**TGGT1_230940 Uncharacterized protein in Toxoplasma gondii [S7V277]**

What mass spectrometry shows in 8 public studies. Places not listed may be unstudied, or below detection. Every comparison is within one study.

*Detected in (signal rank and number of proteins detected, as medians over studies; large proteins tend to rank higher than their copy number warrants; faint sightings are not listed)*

- tachyzoites: rank 120 of 4400 (3 studies, 100 to 260)
- cultured cells: rank 180 of 2600 (1 study)

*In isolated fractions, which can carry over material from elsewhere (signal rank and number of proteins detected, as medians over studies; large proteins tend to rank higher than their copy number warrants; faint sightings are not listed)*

- tachyzoites, cytoskeleton: rank 210 of 980 (1 study)

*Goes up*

- Toxoplasma gondii infection vs uninfected, in cultured human cells: quantified only in infected (n=6)

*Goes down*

- iron depletion (deferoxamine) vs control, in Toxoplasma gondii GT1 tachyzoites purified from infected human foreskin fibroblast cultures: 2.2-fold (n=3)

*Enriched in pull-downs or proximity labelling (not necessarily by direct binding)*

- FRM1-TurboID biotinylation vs parental strain without TurboID, in streptavidin pull-downs from Toxoplasma gondii RH tachyzoites grown in human fibroblasts: 4.8-fold (n=3)
- TgTEP-TurboID vs wild type, 30 min biotin, in streptavidin pull-downs of biotinylated proteins from Toxoplasma gondii RH tachyzoites: 77-fold (n=3)